## Alsin2 – Putative RNA-binding protein Alsin2, Drosophila melanogaster [Q9VVI1]

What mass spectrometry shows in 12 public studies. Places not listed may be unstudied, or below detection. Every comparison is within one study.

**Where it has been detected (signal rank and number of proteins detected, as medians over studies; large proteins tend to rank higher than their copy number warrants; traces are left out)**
S2R+ cells  rank 1700 of 4200 (1 study)
prepupa  rank 3000 of 6900 (1 study)
head  rank 2700 of 5300 (3 studies, 2500 to 3700)
larva  rank 2900 of 5100 (2 studies, 2600 to 3300)
testis  rank 3800 of 5700 (1 study)

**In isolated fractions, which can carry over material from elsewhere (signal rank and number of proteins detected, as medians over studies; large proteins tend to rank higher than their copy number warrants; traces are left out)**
embryo, nucleus  rank 460 of 3600 (1 study)
L2-4 cells, final pellet  rank 760 of 3300 (1 study)

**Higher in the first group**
P. entomophila infection (16 h) vs uninfected — dissected guts of adult female Drosophila melanogaster — 1.7× (n=5)

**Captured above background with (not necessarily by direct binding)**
UV crosslinked vs non-crosslinked — oligo-dT polyA+ RNA pull-downs from Drosophila S2 cells — 15× (n=3)
formaldehyde crosslinked vs non-crosslinked — oligo-dT polyA+ RNA pull-downs from Drosophila S2 cells — 5.1× (n=3)
detour:GFP pull-down vs GFP alone — anti-GFP pull-downs from Drosophila S2 cells vs anti-GFP pull-downs from Drosophila S2 cells expressing GFP — quantified only in detour:GFP (n=3)
Myc-GFP-Hakai short pull-down vs Myc-GFP alone — GFP-trap pull-downs from Drosophila S2R+ cells — 3.9× (n=2)